Title: Canis lupus EEF1B2 – Eukaryotic translation elongation factor 1 beta 2

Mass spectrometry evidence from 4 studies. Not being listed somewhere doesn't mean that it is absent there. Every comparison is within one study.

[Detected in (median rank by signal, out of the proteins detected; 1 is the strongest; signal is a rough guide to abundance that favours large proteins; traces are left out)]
• endothelial colony-forming cells; no. 190 of 7200 (1 study)
• SI-6 cells (Canis lupus familiaris with Influenza A virus); no. 100 of 1300 (1 study)
• MDCK cells (Canis lupus familiaris with Influenza A virus); no. 110 of 1300 (1 study)

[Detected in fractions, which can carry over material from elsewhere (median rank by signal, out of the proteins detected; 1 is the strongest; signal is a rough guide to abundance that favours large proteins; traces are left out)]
• distal colon, mucus; no. 360 of 3600 (1 study)
• duodenum, mucus; no. 360 of 3300 (1 study)
• jejunum, mucus; no. 380 of 3500 (1 study)
• proximal colon, mucus; no. 380 of 3200 (1 study)
• ileum, mucus; no. 480 of 3100 (1 study)
• cecum, mucus; no. 510 of 2700 (1 study)

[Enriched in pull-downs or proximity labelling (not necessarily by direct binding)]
• Pals1-APEX2-EGFP with H2O2 (0 min) vs no-peroxide control [streptavidin pull-downs of APEX2 proximity-labelled proteins from MDCK-II cells]: 5.2-fold (n=3)